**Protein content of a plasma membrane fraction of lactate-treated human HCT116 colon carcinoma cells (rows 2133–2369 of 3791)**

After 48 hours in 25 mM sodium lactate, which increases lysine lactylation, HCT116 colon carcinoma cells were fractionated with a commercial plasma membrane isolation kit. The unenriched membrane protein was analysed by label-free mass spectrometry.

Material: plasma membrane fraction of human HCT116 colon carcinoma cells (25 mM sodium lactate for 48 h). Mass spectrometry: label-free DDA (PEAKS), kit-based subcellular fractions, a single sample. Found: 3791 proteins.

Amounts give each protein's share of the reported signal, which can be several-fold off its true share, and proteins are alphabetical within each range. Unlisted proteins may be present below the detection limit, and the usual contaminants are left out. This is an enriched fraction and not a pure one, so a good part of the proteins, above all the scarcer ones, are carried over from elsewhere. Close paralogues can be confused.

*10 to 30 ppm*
* ABCF2 – ATP-binding cassette sub-family F member 2
* ABI2 – Abl interactor 2: usual location: cytoplasm and nucleus
* ACBD3 – Golgi resident protein GCP60: usual location: Golgi and mitochondrion
* AHCYL1 – S-adenosylhomocysteine hydrolase-like protein 1: usual location: endoplasmic reticulum and cytoplasm
* AK1 – Adenylate kinase isoenzyme 1: usual location: cytoplasm
* AKR1B1 – Aldo-keto reductase family 1 member B1: usual location: cytoplasm
* AKR7A2 – Aflatoxin B1 aldehyde reductase member 2: usual location: mitochondrion and Golgi
* ALG5 – Dolichyl-phosphate beta-glucosyltransferase: usual location: endoplasmic reticulum
* AMFR – E3 ubiquitin-protein ligase AMFR: usual location: endoplasmic reticulum
* APLP2 – Amyloid beta precursor like protein 2: usual location: cell membrane and nucleus
* APOO – MICOS complex subunit MIC26: usual location: mitochondrion and secreted
* ARF1 – ADP-ribosylation factor 1: usual location: Golgi and synapse
* ARHGAP29 – Rho GTPase-activating protein 29
* ARHGEF16 – Rho guanine nucleotide exchange factor 16: usual location: cytoplasm
* ARMC10 – Armadillo repeat-containing protein 10: usual location: endoplasmic reticulum and mitochondrion
* ATP13A3 – Polyamine-transporting ATPase 13A3: usual location: recycling endosome membrane and early endosome membrane
* ATP5MC1 – ATP synthase F(0) complex subunit C1, mitochondrial: usual location: mitochondrion
* ATP5MC2 – ATP synthase F(0) complex subunit C2, mitochondrial: usual location: mitochondrion
* ATP5MC3 – ATP synthase F(0) complex subunit C3, mitochondrial: usual location: mitochondrion
* ATP6V0A2 – V-type proton ATPase 116 kDa subunit a 2: usual location: cell membrane and endosome membrane
* ATRN – Attractin: usual location: cell membrane and secreted
* BCAS2 – Pre-mRNA-splicing factor SPF27: usual location: nucleus and nucleolus
* BCL2L1 – Bcl-2-like protein 1: usual location: mitochondrion and cytoplasmic vesicle
* BROX – BRO1 domain-containing protein BROX: usual location: nucleus
* CACNA2D2 – Voltage-dependent calcium channel subunit alpha-2/delta-2: usual location: membrane
* CCDC51 – Mitochondrial potassium channel: usual location: mitochondrion
* CDC5L – Cell division cycle 5-like protein: usual location: nucleus and cytoplasm
* CDKN2AIPNL – CDKN2AIP N-terminal-like protein
* CELF1 – CUGBP Elav-like family member 1: usual location: nucleus and cytoplasm
* CETN2 – Centrin-2: usual location: cytoplasm and cytoskeleton
* CHMP2A – Charged multivesicular body protein 2a: usual location: late endosome membrane and nucleus
* CIAO1 – Probable cytosolic iron-sulfur protein assembly protein CIAO1: usual location: cytoplasm
* CLCN3 – H(+)/Cl(-) exchange transporter 3: usual location: early endosome membrane and late endosome membrane
* CLIP1 – CAP-Gly domain-containing linker protein 1: usual location: cytoplasm and cytoskeleton
* COPS6 – COP9 signalosome complex subunit 6: usual location: nucleus and cytoplasm
* COX17 – Cytochrome c oxidase copper chaperone: usual location: mitochondrion and cytoplasm
* CPNE8 – Copine-8
* CRYZ – Quinone oxidoreductase: usual location: cytoplasm
* CSNK1G3 – Casein kinase I isoform gamma-3: usual location: cytoplasm
* CSRP2 – Cysteine and glycine-rich protein 2: usual location: nucleus
* CTPS1 – CTP synthase 1: usual location: cytoplasm and cytosol
* DDX20 – Probable ATP-dependent RNA helicase DDX20: usual location: cytoplasm and nucleus
* DFFA – DNA fragmentation factor subunit alpha: usual location: cytoplasm
* DGAT1 – Diacylglycerol O-acyltransferase 1: usual location: endoplasmic reticulum
* DIABLO – Diablo IAP-binding mitochondrial protein: usual location: mitochondrion and cytoplasm
* DNAJC9 – DnaJ homolog subfamily C member 9: usual location: nucleus and cytoplasm
* DYNC1LI2 – Cytoplasmic dynein 1 light intermediate chain 2: usual location: cytoplasm and cytoskeleton
* DYNLRB1 – Dynein light chain roadblock-type 1: usual location: cytoplasm and cytoskeleton
* EFNB1 – Ephrin-B1: usual location: cell membrane and membrane raft
* EIF3J – Eukaryotic translation initiation factor 3 subunit J: usual location: cytoplasm
* ELFN2 – Protein phosphatase 1 regulatory subunit 29: usual location: membrane
* ELMOD2 – ELMO domain-containing protein 2
* ELOVL1 – Very long chain fatty acid elongase 1: usual location: endoplasmic reticulum
* EMC7 – Endoplasmic reticulum membrane protein complex subunit 7: usual location: endoplasmic reticulum
* EMC8 – ER membrane protein complex subunit 8: usual location: endoplasmic reticulum
* EPB41L5 – Band 4.1-like protein 5: usual location: cytoplasm and cell junction
* ERC1 – ELKS/Rab6-interacting/CAST family member 1: usual location: cytoplasm and cytoskeleton
* ERGIC2 – Endoplasmic reticulum-Golgi intermediate compartment protein 2: usual location: endoplasmic reticulum and Golgi
* EXOC4 – Exocyst complex component 4: usual location: midbody and midbody ring
* EXOSC1 – Exosome complex component CSL4: usual location: nucleus and nucleolus
* EXOSC3 – Exosome complex component RRP40: usual location: cytoplasm and nucleus
* EXOSC6 – Exosome complex component MTR3: usual location: cytoplasm and nucleus
* FAM98A – Protein FAM98A
* FMR1 – Fragile X messenger ribonucleoprotein 1: usual location: cytoplasm and cytoplasmic ribonucleoprotein granule
* FZD6 – Frizzled-6: usual location: membrane and cell membrane
* GALE – UDP-glucose 4-epimerase
* GALNS – N-acetylgalactosamine-6-sulfatase: usual location: lysosome
* GALNT2 – Polypeptide N-acetylgalactosaminyltransferase 2: usual location: Golgi and secreted
* GAPVD1 – GTPase-activating protein and VPS9 domain-containing protein 1: usual location: membrane and endosome
* GATD3 – Glutamine amidotransferase-like class 1 domain-containing protein 3, mitochondrial: usual location: mitochondrion
* GDA – Guanine deaminase
* GFUS – GDP-L-fucose synthase
* GGA1 – ADP-ribosylation factor-binding protein GGA1: usual location: Golgi and endosome membrane
* GLRX – Glutaredoxin-1: usual location: cytoplasm
* GOLPH3 – Golgi phosphoprotein 3: usual location: Golgi and mitochondrion
* GOLT1B – Vesicle transport protein GOT1B: usual location: Golgi
* GOSR1 – Golgi SNAP receptor complex member 1: usual location: Golgi
* HIGD1A – HIG1 domain family member 1A, mitochondrial: usual location: mitochondrion
* HRAS – GTPase HRas: usual location: cell membrane and Golgi
* HS2ST1 – Heparan sulfate 2-O-sulfotransferase 1: usual location: Golgi
* IDE – Insulin-degrading enzyme: usual location: cytoplasm and cytosol
* IGSF8 – Immunoglobulin superfamily member 8: usual location: cell membrane
* IL18 – Interleukin-18: usual location: cytoplasm and cytosol
* IRF2BPL – Probable E3 ubiquitin-protein ligase IRF2BPL: usual location: nucleus
* ISOC1 – Isochorismatase domain-containing protein 1
* KIAA1671 – Uncharacterized protein KIAA1671
* KIF23 – Kinesin-like protein KIF23: usual location: nucleus and cytoplasm
* LARP4 – La-related protein 4: usual location: cytoplasm and stress granule
* LARP4B – La-related protein 4B: usual location: cytoplasm and cytosol
* LCLAT1 – Lysocardiolipin acyltransferase 1: usual location: endoplasmic reticulum
* LPCAT2 – Lysophosphatidylcholine acyltransferase 2: usual location: endoplasmic reticulum and Golgi
* LRRC8C – Volume-regulated anion channel subunit LRRC8C: usual location: cell membrane and endoplasmic reticulum
* LSM5 – U6 snRNA-associated Sm-like protein LSm5: usual location: nucleus
* LUC7L3 – Luc7-like protein 3: usual location: nucleus
* LYPLA1 – Acyl-protein thioesterase 1: usual location: cytoplasm and cell membrane
* MAGED2 – Melanoma-associated antigen D2
* MAIP1 – m-AAA protease-interacting protein 1, mitochondrial: usual location: mitochondrion
* MAP2K1 – Dual specificity mitogen-activated protein kinase kinase 1: usual location: cytoplasm and cytoskeleton
* MBP – Myelin basic protein: usual location: myelin membrane and nucleus
* MCM6 – DNA replication licensing factor MCM6: usual location: nucleus and chromosome
* MCTS1 – Malignant T-cell-amplified sequence 1: usual location: cytoplasm
* MCU – Calcium uniporter protein, mitochondrial: usual location: mitochondrion
* MDK – Midkine: usual location: secreted
* MICA – MHC class I polypeptide-related sequence A: usual location: cell membrane and cytoplasm
* MOB4 – MOB-like protein phocein: usual location: cytoplasm and perinuclear region
* MPDU1 – Mannose-P-dolichol utilization defect 1 protein: usual location: membrane
* MRPL15 – Large ribosomal subunit protein uL15m: usual location: mitochondrion
* MRPL18 – Large ribosomal subunit protein uL18m: usual location: mitochondrion
* MRPL24 – Large ribosomal subunit protein uL24m: usual location: mitochondrion
* MRPL28 – Large ribosomal subunit protein bL28m: usual location: mitochondrion
* MRPL4 – Large ribosomal subunit protein uL4m: usual location: mitochondrion
* MRPL41 – Large ribosomal subunit protein mL41: usual location: mitochondrion
* MRPL42 – Large ribosomal subunit protein mL42: usual location: mitochondrion
* MRPL46 – Large ribosomal subunit protein mL46: usual location: mitochondrion
* MRPS17 – Small ribosomal subunit protein uS17m: usual location: mitochondrion
* MRPS2 – Small ribosomal subunit protein uS2m: usual location: mitochondrion
* MRPS5 – Small ribosomal subunit protein uS5m: usual location: mitochondrion
* MT-ND4 – NADH-ubiquinone oxidoreductase chain 4: usual location: mitochondrion
* MT-ND5 – NADH-ubiquinone oxidoreductase chain 5: usual location: mitochondrion
* MTX1 – Metaxin-1: usual location: membrane and mitochondrion
* NAGA – Alpha-N-acetylgalactosaminidase: usual location: lysosome
* NDUFA6 – NADH dehydrogenase [ubiquinone] 1 alpha subcomplex subunit 6: usual location: mitochondrion
* NDUFB1 – NADH dehydrogenase [ubiquinone] 1 beta subcomplex subunit 1: usual location: mitochondrion
* NDUFC2 – NADH dehydrogenase [ubiquinone] 1 subunit C2: usual location: mitochondrion
* NDUFS7 – NADH dehydrogenase [ubiquinone] iron-sulfur protein 7, mitochondrial: usual location: mitochondrion
* NELFE – Negative elongation factor E: usual location: nucleus and chromosome
* NFKB2 – Nuclear factor NF-kappa-B p100 subunit: usual location: nucleus and cytoplasm
* NIFK – MKI67 FHA domain-interacting nucleolar phosphoprotein: usual location: nucleus and nucleolus
* NIPSNAP2 – Protein NipSnap homolog 2: usual location: mitochondrion
* NIT2 – Omega-amidase NIT2: usual location: cytoplasm
* NMD3 – 60S ribosomal export protein NMD3: usual location: cytoplasm and nucleus
* NRAS – GTPase NRas: usual location: cell membrane and Golgi
* NSUN2 – RNA cytosine C(5)-methyltransferase NSUN2: usual location: nucleus and nucleolus
* NUP210 – Nuclear pore membrane glycoprotein 210: usual location: nucleus and nuclear pore complex
* OCC1 – Overexpressed in colon carcinoma 1 protein
* ODR4 – Protein odr-4 homolog: usual location: membrane
* OGDH – 2-oxoglutarate dehydrogenase complex component E1: usual location: mitochondrion and nucleus
* OSBPL3 – Oxysterol-binding protein-related protein 3: usual location: endoplasmic reticulum and cytoplasm
* OSTF1 – Osteoclast-stimulating factor 1: usual location: cytoplasm
* P3H1 – Prolyl 3-hydroxylase 1: usual location: endoplasmic reticulum and secreted
* P4HA2 – Prolyl 4-hydroxylase subunit alpha-2: usual location: endoplasmic reticulum
* PAM16 – Mitochondrial import inner membrane translocase subunit TIM16: usual location: mitochondrion
* PBDC1 – Protein PBDC1
* PCBP3 – Poly(rC)-binding protein 3: usual location: cytoplasm
* PCNP – PEST proteolytic signal-containing nuclear protein: usual location: nucleus
* PDCD5 – Programmed cell death protein 5
* PDXK – Pyridoxal kinase: usual location: cytoplasm and cytosol
* PFDN1 – Prefoldin subunit 1
* PFDN4 – Prefoldin subunit 4: usual location: nucleus and cytoplasm
* PFDN6 – Prefoldin subunit 6
* PHLDA2 – Pleckstrin homology-like domain family A member 2: usual location: cytoplasm and membrane
* PIGT – GPI-anchor transamidase component PIGT: usual location: endoplasmic reticulum
* PIK3C2A – Phosphatidylinositol 4-phosphate 3-kinase C2 domain-containing subunit alpha: usual location: cell membrane and cytoplasmic vesicle
* PLIN2 – Perilipin-2: usual location: membrane and lipid droplet
* PNPT1 – Polyribonucleotide nucleotidyltransferase 1, mitochondrial: usual location: cytoplasm and mitochondrion
* POLDIP3 – Polymerase delta-interacting protein 3: usual location: nucleus and cytoplasm
* POLR1D – DNA-directed RNA polymerases I and III subunit RPAC2: usual location: nucleus and nucleolus
* POLR1G – DNA-directed RNA polymerase I subunit RPA34: usual location: nucleus and nucleolus
* POLR2C – DNA-directed RNA polymerase II subunit RPB3: usual location: nucleus
* POLR2E – DNA-directed RNA polymerases I, II, and III subunit RPABC1: usual location: nucleus and nucleolus
* PPA2 – Inorganic pyrophosphatase 2, mitochondrial: usual location: mitochondrion
* PPP2CA – Serine/threonine-protein phosphatase 2A catalytic subunit alpha isoform: usual location: cytoplasm and nucleus
* PQBP1 – Polyglutamine-binding protein 1: usual location: nucleus and cytoplasmic granule
* PRKAB1 – 5'-AMP-activated protein kinase subunit beta-1
* PROCR – Endothelial protein C receptor: usual location: membrane
* PRPF40A – Pre-mRNA-processing factor 40 homolog A: usual location: nucleus
* PRPS2 – Ribose-phosphate pyrophosphokinase 2
* PSMD8 – 26S proteasome non-ATPase regulatory subunit 8
* PTPN23 – Tyrosine-protein phosphatase non-receptor type 23: usual location: nucleus and cytoplasm
* PURA – Transcriptional activator protein Pur-alpha: usual location: nucleus
* RAB25 – Ras-related protein Rab-25: usual location: cell membrane and cytoplasmic vesicle
* RAB31 – Ras-related protein Rab-31: usual location: Golgi and early endosome
* RAB6B – Ras-related protein Rab-6B: usual location: Golgi and endoplasmic reticulum
* RAD23A – UV excision repair protein RAD23 homolog A: usual location: nucleus
* RAE1 – mRNA export factor RAE1: usual location: cytoplasm and nucleus
* REPS1 – RalBP1-associated Eps domain-containing protein 1: usual location: membrane and clathrin-coated pit
* RFC3 – Replication factor C subunit 3: usual location: nucleus
* RGS19 – Regulator of G-protein signaling 19: usual location: membrane
* RNF149 – E3 ubiquitin-protein ligase RNF149: usual location: membrane
* RNPEP – Aminopeptidase B: usual location: secreted
* RO60 – RNA-binding protein RO60: usual location: cytoplasm
* RPIA – Ribose-5-phosphate isomerase
* SARNP – SAP domain-containing ribonucleoprotein: usual location: nucleus
* SARS1 – Serine--tRNA ligase, cytoplasmic: usual location: cytoplasm and nucleus
* SART3 – Spliceosome associated factor 3, U4/U6 recycling protein: usual location: nucleus and nucleoplasm
* SDAD1 – Protein SDA1 homolog: usual location: nucleus and nucleolus
* SEC24A – Protein transport protein Sec24A: usual location: cytoplasmic vesicle and copii-coated vesicle membrane
* SEC24B – Protein transport protein Sec24B: usual location: cytoplasmic vesicle and copii-coated vesicle membrane
* SERPINB6 – Serpin B6: usual location: cytoplasm
* SERPINB9 – Serpin B9: usual location: cytoplasm
* SFXN3 – Sideroflexin-3: usual location: mitochondrion
* SH3BP1 – SH3 domain-binding protein 1: usual location: cell projection and cell junction
* SLC15A4 – Solute carrier family 15 member 4: usual location: lysosome and endosome membrane
* SLC19A1 – Reduced folate transporter: usual location: cell membrane and apical cell membrane
* SLC1A1 – Excitatory amino acid transporter 3: usual location: cell membrane and apical cell membrane
* SLC20A1 – Sodium-dependent phosphate transporter 1: usual location: cell membrane
* SMAP – Small acidic protein
* SMU1 – WD40 repeat-containing protein SMU1: usual location: cytoplasm and nucleus
* SPAG9 – C-Jun-amino-terminal kinase-interacting protein 4: usual location: cytoplasm and perinuclear region
* SRRT – Serrate RNA effector molecule homolog: usual location: nucleus and nucleoplasm
* STAMBP – STAM-binding protein: usual location: nucleus and membrane
* STK11IP – Serine/threonine-protein kinase 11-interacting protein: usual location: cytoplasm
* STX5 – Syntaxin-5: usual location: endoplasmic reticulum and Golgi
* STX6 – Syntaxin-6: usual location: Golgi and recycling endosome membrane
* STX8 – Syntaxin-8: usual location: membrane
* STXBP1 – Syntaxin-binding protein 1: usual location: cytoplasm and cytosol
* SUPV3L1 – ATP-dependent RNA helicase SUPV3L1, mitochondrial: usual location: nucleus and mitochondrion
* SYMPK – Symplekin: usual location: cytoplasm and cytoskeleton
* TAOK1 – Serine/threonine-protein kinase TAO1: usual location: cytoplasm
* TAP1 – Antigen peptide transporter 1: usual location: endoplasmic reticulum
* TAX1BP3 – Tax1-binding protein 3: usual location: cytoplasm and nucleus
* TBC1D4 – TBC1 domain family member 4: usual location: cytoplasm
* TIAL1 – Nucleolysin TIAR: usual location: nucleus and cytoplasm
* TMED1 – Transmembrane emp24 domain-containing protein 1: usual location: cell membrane and endoplasmic reticulum
* TMEM50B – Transmembrane protein 50B: usual location: endoplasmic reticulum and Golgi
* TRIM47 – E3 ubiquitin-protein ligase TRIM47: usual location: cytoplasm and nucleus
* TRMT1L – tRNA (guanine(27)-N(2))-dimethyltransferase: usual location: nucleus and nucleolus
* TSPAN13 – Tetraspanin-13: usual location: membrane
* TXN2 – Thioredoxin, mitochondrial: usual location: mitochondrion
* UBA6 – Ubiquitin-like modifier-activating enzyme 6
* UBAP2 – Ubiquitin-associated protein 2: usual location: nucleus and chromosome
* UBE2V1 – Ubiquitin-conjugating enzyme E2 variant 1: usual location: nucleus
* UBQLN4 – Ubiquilin-4: usual location: nucleus and cytoplasm
* UBTD1 – Ubiquitin domain-containing protein 1
* UGP2 – UTP--glucose-1-phosphate uridylyltransferase: usual location: cytoplasm
* UPF3B – Regulator of nonsense transcripts 3B: usual location: nucleus and cytoplasm
* VAMP2 – Vesicle-associated membrane protein 2: usual location: cytoplasmic vesicle and secretory vesicle
* VAMP7 – Vesicle-associated membrane protein 7: usual location: cytoplasmic vesicle and secretory vesicle membrane
* VPS45 – Vacuolar protein sorting-associated protein 45: usual location: Golgi and endosome membrane
* VTI1A – Vesicle transport through interaction with t-SNAREs homolog 1A: usual location: cytoplasmic vesicle and Golgi
* WAPL – Wings apart-like protein homolog: usual location: nucleus and chromosome
* WDFY1 – WD repeat and FYVE domain-containing protein 1: usual location: early endosome
* WDR20 – WD repeat-containing protein 20: usual location: cytoplasm and nucleus
* WFS1 – Wolframin: usual location: endoplasmic reticulum and cytoplasmic vesicle
* YIPF3 – Protein YIPF3: usual location: cell membrane and cytoplasm
* ZFPL1 – Zinc finger protein-like 1: usual location: Golgi
* ZFR – Zinc finger RNA-binding protein: usual location: nucleus and cytoplasm